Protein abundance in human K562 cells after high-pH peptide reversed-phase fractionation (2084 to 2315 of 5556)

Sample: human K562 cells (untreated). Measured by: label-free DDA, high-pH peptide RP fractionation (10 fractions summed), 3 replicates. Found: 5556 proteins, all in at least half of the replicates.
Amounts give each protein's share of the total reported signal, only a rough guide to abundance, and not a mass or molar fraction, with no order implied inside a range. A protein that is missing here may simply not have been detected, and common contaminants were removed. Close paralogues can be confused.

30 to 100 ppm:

| gene | name |
| --- | --- |
| ACAA2 | 3-ketoacyl-CoA thiolase, mitochondrial |
| ACBD3 | Golgi resident protein GCP60 |
| ACSM3 | Acyl-coenzyme A synthetase ACSM3, mitochondrial |
| AKT2 | RAC-beta serine/threonine-protein kinase |
| ANKRD52 | Serine/threonine-protein phosphatase 6 regulatory ankyrin repeat subunit C |
| ARFGEF2 | Brefeldin A-inhibited guanine nucleotide-exchange protein 2 |
| ARFIP1 | Arfaptin-1 |
| ARID1B | AT-rich interactive domain-containing protein 1B |
| ARMC8 | Armadillo repeat-containing protein 8 |
| ATP5MF | ATP synthase F(0) complex subunit f, mitochondrial |
| ATP6V1F | V-type proton ATPase subunit F |
| AURKB | Aurora kinase B |
| AVL9 | Late secretory pathway protein AVL9 homolog |
| BAIAP2 | BAR/IMD domain-containing adapter protein 2 |
| BAZ1A | Bromodomain adjacent to zinc finger domain protein 1A |
| BID | BH3-interacting domain death agonist |
| BPNT1 | 3'(2'),5'-bisphosphate nucleotidase 1 |
| BRAT1 | Integrator complex assembly factor BRAT1 |
| BRCC3 | Lys-63-specific deubiquitinase BRCC36 |
| BRD8 | Bromodomain-containing protein 8 |
| C11orf54 | Ester hydrolase C11orf54 |
| CALB1 | Calbindin |
| CCNB1 | G2/mitotic-specific cyclin-B1 |
| CCNK | Cyclin-K |
| CDK12 | Cyclin-dependent kinase 12 |
| CDK5RAP3 | CDK5 regulatory subunit-associated protein 3 |
| CEP250 | Centrosome-associated protein CEP250 |
| CFAP298 | Cilia- and flagella-associated protein 298 |
| CHAMP1 | Chromosome alignment-maintaining phosphoprotein 1 |
| CHEK1 | Serine/threonine-protein kinase Chk1 |
| CHML | Rab proteins geranylgeranyltransferase component A 2 |
| CIAO1 | Probable cytosolic iron-sulfur protein assembly protein CIAO1 |
| CIZ1 | Cip1-interacting zinc finger protein |
| CLASP1 | CLIP-associating protein 1 |
| CMTR1 | Cap-specific mRNA (nucleoside-2'-O-)-methyltransferase 1 |
| CNOT11 | CCR4-NOT transcription complex subunit 11 |
| CNOT2 | CCR4-NOT transcription complex subunit 2 |
| COA4 | Cytochrome c oxidase assembly factor 4 homolog, mitochondrial |
| COASY | Bifunctional coenzyme A synthase |
| COPS5 | COP9 signalosome complex subunit 5 |
| COQ6 | Ubiquinone biosynthesis monooxygenase COQ6, mitochondrial |
| CRYZL1 | Quinone oxidoreductase-like protein 1 |
| CTU1 | Cytoplasmic tRNA 2-thiolation protein 1 |
| CTU2 | Cytoplasmic tRNA 2-thiolation protein 2 |
| CUL5 | Cullin-5 |
| CWF19L1 | CWF19-like protein 1 |
| DBNL | Drebrin-like protein |
| DCPS | m7GpppX diphosphatase |
| DCTN3 | Dynactin subunit 3 |
| DDX24 | ATP-dependent RNA helicase DDX24 |
| DDX54 | ATP-dependent RNA helicase DDX54 |
| DGCR8 | Microprocessor complex subunit DGCR8 |
| DHODH | Dihydroorotate dehydrogenase (quinone), mitochondrial |
| DHX29 | ATP-dependent RNA helicase DHX29 |
| DIABLO | Diablo IAP-binding mitochondrial protein |
| DNAJB11 | DnaJ homolog subfamily B member 11 |
| DOHH | Deoxyhypusine hydroxylase |
| DPF2 | Zinc finger protein ubi-d4 |
| DRG2 | Developmentally-regulated GTP-binding protein 2 |
| DUSP9 | Dual specificity protein phosphatase 9 |
| DYNLRB1 | Dynein light chain roadblock-type 1 |
| ECH1 | Delta(3,5)-Delta(2,4)-dienoyl-CoA isomerase, mitochondrial |
| EED | Polycomb protein EED |
| EHD4 | EH domain-containing protein 4 |
| EIF1 | Eukaryotic translation initiation factor 1 |
| EIF2B2 | Translation initiation factor eIF2B subunit beta |
| EMC8 | ER membrane protein complex subunit 8 |
| ERAP1 | Endoplasmic reticulum aminopeptidase 1 |
| ERCC4 | DNA repair endonuclease XPF |
| ESS2 | Splicing factor ESS-2 homolog |
| EXOC3 | Exocyst complex component 3 |
| EXOC6 | Exocyst complex component 6 |
| EXOSC1 | Exosome complex component CSL4 |
| EXOSC4 | Exosome complex component RRP41 |
| GATA1 | Erythroid transcription factor |
| GET3 | ATPase GET3 |
| GET4 | Golgi to ER traffic protein 4 homolog |
| GNB1L | Guanine nucleotide-binding protein subunit beta-like protein 1 |
| GNPDA1 | Glucosamine-6-phosphate deaminase 1 |
| GOLGA7 | Golgin subfamily A member 7 |
| GORASP2 | Golgi reassembly-stacking protein 2 |
| GPATCH4 | G patch domain-containing protein 4 |
| GTF2H2 | General transcription factor IIH subunit 2 |
| HEBP2 | Heme-binding protein 2 |
| HERC1 | Probable E3 ubiquitin-protein ligase HERC1 |
| HP1BP3 | Heterochromatin protein 1-binding protein 3 |
| INIP | SOSS complex subunit C |
| INTS1 | Integrator complex subunit 1 |
| INTS10 | Integrator complex subunit 10 |
| IREB2 | Iron-responsive element-binding protein 2 |
| IRGQ | Immunity-related GTPase family Q protein |
| IST1 | IST1 homolog |
| KDM2A | Lysine-specific demethylase 2A |
| KDM5C | Lysine-specific demethylase 5C |
| KIF15 | Kinesin-like protein KIF15 |
| KIFBP | KIF-binding protein |
| LEO1 | RNA polymerase-associated protein LEO1 |
| LIMA1 | LIM domain and actin-binding protein 1 |
| LRPAP1 | Alpha-2-macroglobulin receptor-associated protein |
| LSM12 | Protein LSM12 |
| LSM2 | U6 snRNA-associated Sm-like protein LSm2 |
| LSM7 | U6 snRNA-associated Sm-like protein LSm7 |
| LYPLA2 | Acyl-protein thioesterase 2 |
| MAP3K20 | Mitogen-activated protein kinase kinase kinase 20 |
| MAPKAPK2 | MAP kinase-activated protein kinase 2 |
| MAPRE2 | Microtubule-associated protein RP/EB family member 2 |
| MED1 | Mediator of RNA polymerase II transcription subunit 1 |
| MED24 | Mediator of RNA polymerase II transcription subunit 24 |
| METAP1 | Methionine aminopeptidase 1 |
| MICAL2 | [F-actin]-monooxygenase MICAL2 |
| MIX23 | Protein MIX23 |
| MKLN1 | Muskelin |
| MPST | 3-mercaptopyruvate sulfurtransferase |
| MRPL2 | Large ribosomal subunit protein uL2m |
| MRPL4 | Large ribosomal subunit protein uL4m |
| MRPL47 | Large ribosomal subunit protein uL29m |
| MRPS34 | Small ribosomal subunit protein mS34 |
| MTHFD2 | Bifunctional methylenetetrahydrofolate dehydrogenase/cyclohydrolase, mitochondrial |
| MTX2 | Metaxin-2 |
| NARF | Nuclear prelamin A recognition factor |
| NCBP2 | Nuclear cap-binding protein subunit 2 |
| NDRG3 | Protein NDRG3 |
| NDUFS8 | NADH dehydrogenase [ubiquinone] iron-sulfur protein 8, mitochondrial |
| NDUFV2 | NADH dehydrogenase [ubiquinone] flavoprotein 2, mitochondrial |
| NDUFV3 | NADH dehydrogenase [ubiquinone] flavoprotein 3, mitochondrial |
| NFS1 | Cysteine desulfurase |
| NGLY1 | Peptide-N(4)-(N-acetyl-beta-glucosaminyl)asparagine amidase |
| NOP16 | Nucleolar protein 16 |
| NUCKS1 | Nuclear ubiquitous casein and cyclin-dependent kinase substrate 1 |
| NUDT16 | U8 snoRNA-decapping enzyme |
| NUDT16L1 | Tudor-interacting repair regulator protein |
| NUDT9 | ADP-ribose pyrophosphatase, mitochondrial |
| NUP210 | Nuclear pore membrane glycoprotein 210 |
| NUP35 | Nucleoporin NUP35 |
| OARD1 | ADP-ribose glycohydrolase OARD1 |
| OPLAH | 5-oxoprolinase |
| ORC3 | Origin recognition complex subunit 3 |
| OSBPL3 | Oxysterol-binding protein-related protein 3 |
| PCID2 | PCI domain-containing protein 2 |
| PDS5B | Sister chromatid cohesion protein PDS5 homolog B |
| PDXP | Chronophin |
| PGP | Glycerol-3-phosphate phosphatase |
| PHF5A | PHD finger-like domain-containing protein 5A |
| PHF6 | PHD finger protein 6 |
| PHPT1 | 14 kDa phosphohistidine phosphatase |
| PIP4K2C | Phosphatidylinositol 5-phosphate 4-kinase type-2 gamma |
| PKN1 | Serine/threonine-protein kinase N1 |
| PLCG1 | 1-phosphatidylinositol 4,5-bisphosphate phosphodiesterase gamma-1 |
| POLR1E | DNA-directed RNA polymerase I subunit RPA49 |
| POLR1G | DNA-directed RNA polymerase I subunit RPA34 |
| PPIE | Peptidyl-prolyl cis-trans isomerase E |
| PPIL3 | Peptidyl-prolyl cis-trans isomerase-like 3 |
| PPP1CA | Serine/threonine-protein phosphatase PP1-alpha catalytic subunit |
| PPP1CB | Serine/threonine-protein phosphatase PP1-beta catalytic subunit |
| PPP2R5D | Serine/threonine-protein phosphatase 2A 56 kDa regulatory subunit delta isoform |
| PPP6R1 | Serine/threonine-protein phosphatase 6 regulatory subunit 1 |
| PRIM1 | DNA primase small subunit |
| PRIM2 | DNA primase large subunit |
| PRKRA | Interferon-inducible double-stranded RNA-dependent protein kinase activator A |
| PSMD10 | 26S proteasome non-ATPase regulatory subunit 10 |
| PSMG2 | Proteasome assembly chaperone 2 |
| PUS7L | Pseudouridylate synthase PUS7L |
| RAB27A | Ras-related protein Rab-27A |
| RBM22 | Pre-mRNA-splicing factor RBM22 |
| RCC1L | RCC1-like G exchanging factor-like protein |
| RCL1 | RNA 3'-terminal phosphate cyclase-like protein |
| RDH14 | Retinol dehydrogenase 14 |
| RIDA | 2-iminobutanoate/2-iminopropanoate deaminase |
| RINT1 | RAD50-interacting protein 1 |
| RIPK1 | Receptor-interacting serine/threonine-protein kinase 1 |
| ROCK1 | Rho-associated protein kinase 1 |
| RPL37 | Large ribosomal subunit protein eL37 |
| RPL7L1 | Ribosomal protein uL30-like |
| RPN2 | Dolichyl-diphosphooligosaccharide--protein glycosyltransferase subunit 2 |
| RPP40 | Ribonuclease P protein subunit p40 |
| RPUSD2 | Pseudouridylate synthase RPUSD2 |
| RRAGC | Ras-related GTP-binding protein C |
| RSF1 | Remodeling and spacing factor 1 |
| RTN4IP1 | NAD(P)H oxidoreductase RTN4IP1, mitochondrial |
| S100A13 | Protein S100-A13 |
| SCO1 | Protein SCO1 homolog, mitochondrial |
| SEC24A | Protein transport protein Sec24A |
| SELENOH | Selenoprotein H |
| SH3BGRL3 | SH3 domain-binding glutamic acid-rich-like protein 3 |
| SH3GL1 | Endophilin-A2 |
| SHPK | Sedoheptulokinase |
| SIRT1 | NAD-dependent protein deacetylase sirtuin-1 |
| SLC2A1 | Solute carrier family 2, facilitated glucose transporter member 1 |
| SLX9 | Ribosome biogenesis protein SLX9 homolog |
| SMAP2 | Stromal membrane-associated protein 2 |
| SMARCD2 | SWI/SNF-related matrix-associated actin-dependent regulator of chromatin subfamily D member 2 |
| SNX12 | Sorting nexin-12 |
| SNX6 | Sorting nexin-6 |
| SPC24 | Kinetochore protein Spc24 |
| SPN | Leukosialin |
| SQSTM1 | Sequestosome-1 |
| STAMBP | STAM-binding protein |
| STT3A | Dolichyl-diphosphooligosaccharide--protein glycosyltransferase subunit STT3A |
| STXBP3 | Syntaxin-binding protein 3 |
| SUGP2 | SURP and G-patch domain-containing protein 2 |
| TATDN1 | Deoxyribonuclease TATDN1 |
| TEX10 | Testis-expressed protein 10 |
| TFB1M | Dimethyladenosine transferase 1, mitochondrial |
| THOC6 | THO complex subunit 6 |
| TIMM8A | Mitochondrial import inner membrane translocase subunit Tim8 A |
| TM9SF2 | Transmembrane 9 superfamily member 2 |
| TMEM126B | Complex I assembly factor TMEM126B, mitochondrial |
| TOMM20 | Mitochondrial import receptor subunit TOM20 homolog |
| TOMM5 | Mitochondrial import receptor subunit TOM5 homolog |
| TRAPPC4 | Trafficking protein particle complex subunit 4 |
| TRIM24 | Transcription intermediary factor 1-alpha |
| TSFM | Elongation factor Ts, mitochondrial |
| TUBGCP2 | Gamma-tubulin complex component 2 |
| TXLNG | Gamma-taxilin |
| UMPS | Uridine 5'-monophosphate synthase |
| USP28 | Ubiquitin carboxyl-terminal hydrolase 28 |
| VAC14 | Protein VAC14 homolog |
| VCPIP1 | Deubiquitinating protein VCPIP1 |
| VPS33B | Vacuolar protein sorting-associated protein 33B |
| VPS45 | Vacuolar protein sorting-associated protein 45 |
| VPS4A | Vacuolar protein sorting-associated protein 4A |
| WASHC5 | WASH complex subunit 5 |
| WBP11 | WW domain-binding protein 11 |
| WDR70 | WD repeat-containing protein 70 |
| YOD1 | Ubiquitin thioesterase OTU1 |
| ZC3H4 | Zinc finger CCCH domain-containing protein 4 |
| ZMPSTE24 | CAAX prenyl protease 1 homolog |
| ZMYM4 | Zinc finger MYM-type protein 4 |
| ZMYND8 | MYND-type zinc finger-containing chromatin reader ZMYND8 |
| ZNF24 | Zinc finger protein 24 |
| ZNRD2 | Protein ZNRD2 |
| ZYX | Zyxin |